PDZD11 (PDZ domain-containing protein 11) in Homo sapiens (entries 1 to 165 of 330)

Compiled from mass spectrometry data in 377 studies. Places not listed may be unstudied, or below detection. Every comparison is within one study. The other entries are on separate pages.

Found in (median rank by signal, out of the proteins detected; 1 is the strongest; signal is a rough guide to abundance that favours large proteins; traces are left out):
• trophectoderm-like cells	rank 1100 of 8600 (1 study)
• jejunal enterocytes	rank 1700 of 6200 (1 study)
• NT2 cells	rank 1800 of 6100 (2 studies, 1300 to 2200)
• kidney tubulointerstitium	rank 1900 of 6800 (1 study)
• kidney cortex	rank 1900 of 6200 (1 study)
• kidney organoids	rank 1500 of 3800 (2 studies)
• PEO1 cells	rank 1900 of 6300 (1 study)
• kidney	rank 1500 of 3900 (5 studies, 1100 to 2500)
• skin organoid epidermis	rank 2200 of 7100 (1 study)
• iPSC-derived midbrain dopaminergic neurons	rank 2100 of 6800 (2 studies, 1200 to 3000)
• air-liquid interface bronchial epithelial cultures (Homo sapiens with Rhinovirus C)	rank 1200 of 1900 (1 study)
• jejunal mucosa	rank 2100 of 6400 (1 study)
• 2102Ep cells	rank 1500 of 3200 (1 study)
• cancer cell lines	rank 2300 of 6900 (2 studies, 1600 to 3000)
• H1944 cells	rank 1400 of 2700 (1 study)
• H441 cells	rank 2500 of 7700 (2 studies, 2100 to 2800)
• motor cortex	rank 1600 of 3000 (1 study)
• Hep3B2.1-7 cells	rank 2400 of 6600 (1 study)
• H1792 cells	rank 1600 of 2900 (1 study)
• urinary bladder	rank 2000 of 4600 (1 study)
• intestine	rank 1500 of 2600 (1 study)
• pancreatic cancer cell lines	rank 1800 of 3500 (1 study)
• induced hepatocytes	rank 2300 of 5900 (1 study)
• IMR-90 cells	rank 2600 of 7500 (1 study)
• renal proximal tubular epithelial cells (Homo sapiens with BK polyomavirus)	rank 2700 of 7500 (1 study)
• renal proximal tubular epithelial cells	rank 2700 of 7500 (1 study)
• HPAC cells	rank 2500 of 6100 (1 study)
• teratoma	rank 1900 of 3400 (1 study)
• U2OS cells	rank 2800 of 7400 (5 studies, 2600 to 4700)
• stem cell-derived cerebral organoids	rank 2500 of 5600 (1 study)
• LM2 cells	rank 2900 of 7400 (1 study)
• SW1463 cells	rank 3100 of 8600 (1 study)
• ES-2 cells	rank 2300 of 4800 (1 study)
• ChiPS4 cells	rank 2100 of 3900 (1 study)
• N/TERT-1 keratinocytes	rank 2800 of 6900 (1 study)
• SNU-423 cells	rank 2800 of 6600 (1 study)
• NT2-D1 cells	rank 2400 of 4800 (1 study)
• KM12 cells	rank 2800 of 6700 (1 study)
• iPSC-derived astrocytes	rank 2700 of 6100 (2 studies, 2200 to 3200)
• kidney tubules	rank 2400 of 5000 (1 study)
• Calu-3 cells (Homo sapiens with Severe acute respiratory syndrome coronavirus 2)	rank 3000 of 7400 (4 studies, 1500 to 3800)
• induced pluripotent stem cells	rank 3100 of 7800 (11 studies, middle half 2800 to 4200)
• SaOS-2 cells	rank 2600 of 5400 (2 studies, 1400 to 3800)
• rectal cancer	rank 2200 of 4000 (1 study)
• white matter	rank 2100 of 3600 (1 study)
• RPE-1 cells	rank 2400 of 4600 (1 study)
• H1975 cells	rank 2000 of 3000 (1 study)
• OV81.2 cells	rank 3000 of 7200 (1 study)
• HEK293A cells	rank 2400 of 4400 (1 study)
• stem cell-derived islets	rank 2500 of 4700 (1 study)
• colorectal tumor	rank 3600 of 10000 (1 study)
• Huh7 cells	rank 3100 of 7400 (9 studies, middle half 3000 to 4500)
• hTERT RPE-1 cells	rank 2900 of 6100 (2 studies, 1800 to 4000)
• jejunal enteroids	rank 3000 of 6700 (1 study)
• skin fibroblasts	rank 3200 of 7300 (2 studies, 2400 to 3900)
• colon goblet cells	rank 3000 of 6800 (1 study)
• Calu-3 cells	rank 3200 of 7400 (2 studies, 2600 to 3800)
• HAP1 cells	rank 3100 of 7100 (8 studies, middle half 2700 to 4100)
• bronchial epithelial cells (Homo sapiens with Severe acute respiratory syndrome coronavirus 2)	rank 2700 of 5400 (1 study)
• urothelial tumor cells	rank 2300 of 3700 (1 study)
• exocrine pancreas	rank 2900 of 5800 (2 studies, 1900 to 3900)
• iPSC-derived midbrain progenitor cells	rank 3100 of 6700 (1 study)
• pancreas	rank 3000 of 6300 (2 studies, 2000 to 4000)
• SK-MEL-2 cells	rank 3100 of 6600 (1 study)
• JHOC-5 cells	rank 3200 of 6900 (2 studies, 2300 to 4100)
• BeWo b30 cells	rank 2200 of 3400 (1 study)
• ovarian tumor	rank 3400 of 7700 (2 studies, 3000 to 3700)
• colorectal cancer organoids	rank 3100 of 6300 (2 studies, 2800 to 3300)
• Caco-2 cells (Homo sapiens with Severe acute respiratory syndrome coronavirus 2)	rank 2800 of 5100 (4 studies, 2300 to 4200)
• MDA-MB-231 cells	rank 3100 of 6400 (11 studies, middle half 2700 to 4400)
• cardiac organoids	rank 2800 of 5100 (2 studies, 2500 to 3100)
• AsPC-1 cells	rank 2900 of 5300 (2 studies, 2300 to 3400)
• SW620 cells	rank 3200 of 6800 (3 studies, 3100 to 4000)
• bronchial epithelial cells (Homo sapiens with Severe acute respiratory syndrome-related coronavirus)	rank 2900 of 5400 (1 study)
• Merkel cell carcinoma xenograft tumor (Homo sapiens with Mus musculus)	rank 4100 of 11000 (1 study)
• skin tumor	rank 3200 of 6500 (1 study)
• intestinal organoid monolayers (Homo sapiens with microbial community)	rank 3200 of 6300 (1 study)
• Caki-1 cells	rank 2300 of 3400 (1 study)
• SUM159PT cells	rank 3000 of 5500 (1 study)
• retinal pigment epithelium	rank 3400 of 7100 (1 study)
• Hs 578T cells	rank 3000 of 5500 (1 study)
• A-498 cells	rank 3400 of 7400 (1 study)
• colon	rank 3000 of 5600 (2 studies, 2600 to 3400)
• left ventricle	rank 3300 of 6700 (2 studies, 2700 to 4000)
• A431 cells	rank 3700 of 8000 (2 studies, 2000 to 5300)
• VL-17A cells	rank 3200 of 6100 (1 study)
• dermal fibroblasts	rank 3500 of 7100 (2 studies, 3200 to 3800)
• A549 cells (Homo sapiens with Influenza A virus)	rank 3800 of 8600 (3 studies, 3800 to 4500)
• liver	rank 3000 of 5300 (7 studies, 2300 to 5200)
• lentoid bodies	rank 3900 of 8700 (1 study)
• MKL-1 cells (Homo sapiens with Merkel cell polyomavirus)	rank 2600 of 3900 (1 study)
• cancer-associated fibroblasts	rank 3300 of 6400 (1 study)
• SNU-387 cells	rank 3300 of 6300 (2 studies, 3300 to 3400)
• HepAD38 cells	rank 2800 of 4400 (1 study)
• esophagus	rank 3300 of 6000 (1 study)
• 22Rv1 cells	rank 3300 of 6000 (4 studies, 2200 to 4500)
• RPTEC/TERT1 cells	rank 2700 of 4000 (1 study)
• bronchial epithelial cells	rank 3200 of 5500 (1 study)
• OVCAR-3 cells	rank 4000 of 8700 (2 studies, 2900 to 5000)
• hepatocytes	rank 3100 of 5100 (1 study)
• embryonic stem cells	rank 3600 of 7200 (5 studies, 3400 to 4000)
• dental pulp stem cells	rank 2800 of 4400 (1 study)
• urothelial cells (Homo sapiens with BK polyomavirus)	rank 3700 of 7500 (1 study)
• low-grade serous ovarian carcinoma cell lines	rank 3200 of 5500 (1 study)
• cerebral organoids	rank 3800 of 7500 (3 studies, 2800 to 4100)
• PC-3 cells	rank 3800 of 7500 (4 studies, 2700 to 5300)
• BE(2)-C cells	rank 3800 of 7400 (1 study)
• mammary xenograft tumor (Homo sapiens with Mus musculus)	rank 3900 of 8100 (1 study)
• DLD-1 cells	rank 4100 of 8900 (3 studies, 1600 to 4800)
• nasal epithelium ALI culture	rank 2900 of 4300 (1 study)
• colon mucosa	rank 2900 of 4200 (1 study)
• medulloblastoma	rank 4000 of 8200 (1 study)
• HepG2 cells	rank 4000 of 8200 (8 studies, middle half 3200 to 4800)
• pancreatic cancer cells	rank 3700 of 7000 (2 studies, 3600 to 3800)
• head and neck squamous cell carcinoma tumor	rank 4200 of 9200 (1 study)
• brain organoids (Homo sapiens with Oropouche virus)	rank 3200 of 5200 (1 study)
• induced neurons	rank 3900 of 7600 (3 studies, 3800 to 5700)
• medulloblastoma tumor	rank 4000 of 8300 (1 study)
• differentiated neural progenitor cells	rank 3400 of 5900 (1 study)
• nasal epithelium ALI culture (Homo sapiens with Severe acute respiratory syndrome coronavirus 2)	rank 2900 of 4300 (1 study)
• MCF7 and T47D cells	rank 3800 of 7400 (1 study)
• colon organoids	rank 3100 of 4800 (2 studies, 1300 to 4900)
• cortical organoids	rank 3100 of 4800 (1 study)
• RCC4 cells	rank 3600 of 6300 (1 study)
• Flp-In 293 cells	rank 3900 of 7700 (1 study)
• iPSC-derived neurons	rank 3600 of 6600 (3 studies, 2900 to 5000)
• PANC-1 cells	rank 4000 of 7800 (3 studies, 3800 to 4600)
• interventricular septum	rank 3300 of 5400 (1 study)
• urothelial cells	rank 3900 of 7500 (1 study)
• hESC-derived organoids	rank 3800 of 7200 (1 study)
• Caco-2 cells	rank 3500 of 5900 (2 studies, 2800 to 4200)
• enteroids	rank 3600 of 6300 (1 study)
• A549 cells (Homo sapiens with Influenza B virus)	rank 3300 of 5300 (1 study)
• MCF-7 cells	rank 3700 of 6700 (12 studies, middle half 3100 to 4200)
• HT-29 cells	rank 4000 of 7500 (5 studies, 2500 to 5200)
• hippocampus	rank 3200 of 4800 (1 study)
• A549 cells (Homo sapiens with Severe acute respiratory syndrome coronavirus 2)	rank 3600 of 6000 (2 studies, 2800 to 4300)
• MDA-MB-231-LM2 cells	rank 3500 of 5600 (1 study)
• prostate cancer cells	rank 4200 of 8400 (2 studies, 3700 to 4800)
• Capan-2 cells	rank 3300 of 4900 (1 study)
• MCF10A cells	rank 3900 of 6800 (4 studies, 3400 to 4700)
• A375 cells	rank 4000 of 7400 (6 studies, 2700 to 5400)
• PSN1 cells	rank 4400 of 8900 (1 study)
• A549-ACE2 cells (Homo sapiens with Severe acute respiratory syndrome coronavirus 2)	rank 3400 of 5400 (2 studies, 3300 to 3600)
• K562 cells	rank 3600 of 5900 (2 studies, 3100 to 4100)
• ERα-CALUX cells	rank 3200 of 4700 (1 study)
• SNU-C5 cells (Homo sapiens with Escherichia coli)	rank 4500 of 9100 (1 study)
• OVCAR-8 cells	rank 3700 of 6000 (1 study)
• GAMG cells	rank 3900 of 7000 (2 studies, 3600 to 4300)
• LPS141 cells	rank 3900 of 6600 (1 study)
• intestinal epithelial cell monolayers	rank 3500 of 5500 (1 study)
• A549 cells	rank 4100 of 7400 (14 studies, middle half 3500 to 4300)
• A549-ACE2 cells (Homo sapiens with Severe acute respiratory syndrome-related coronavirus)	rank 3600 of 5700 (1 study)
• pancreatic neuroendocrine neoplasm	rank 4000 of 7000 (1 study)
• SK-OV-3 cells	rank 3300 of 4800 (1 study)
• SK-N-BE(2) cells	rank 3900 of 6800 (2 studies, 3700 to 4200)
• Flp-In T-REx 293 cells	rank 4400 of 8300 (1 study)
• BT-474 cells	rank 3800 of 6100 (3 studies, 1900 to 5400)
• T-REx-293 cells	rank 4100 of 7100 (2 studies, 3300 to 4800)
• U-87 MG cells	rank 4300 of 7900 (2 studies, 4100 to 4400)
• gastric cancer cell lines	rank 4200 of 7500 (1 study)
• SNU-C5 cells	rank 4300 of 8000 (1 study)
• HaCaT cells	rank 4600 of 9000 (2 studies, 4300 to 4900)
• T47D cells	rank 3600 of 5600 (3 studies, 1900 to 3800)
• aortic smooth muscle cells	rank 3500 of 5300 (1 study)